**PRB4 – Basic salivary proline-rich protein 4, Homo sapiens [P10163]**

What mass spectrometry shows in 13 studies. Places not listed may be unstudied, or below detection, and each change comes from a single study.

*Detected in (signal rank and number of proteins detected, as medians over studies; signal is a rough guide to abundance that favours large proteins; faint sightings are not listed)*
- nasal secretions; rank 50 of 1400 (1 study)
- saliva; rank 95 of 760 (6 studies, 23 to 280)
- sputum; rank 210 of 2200 (2 studies, 5 to 420)
- lymph; rank 110 of 250 (1 study)
- bronchoalveolar lavage fluid; rank 1400 of 2800 (2 studies, 190 to 2600)

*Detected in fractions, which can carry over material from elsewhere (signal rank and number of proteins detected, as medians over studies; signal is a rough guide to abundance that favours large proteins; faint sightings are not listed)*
- spinal microtissues, culture medium; rank 200 of 830 (1 study)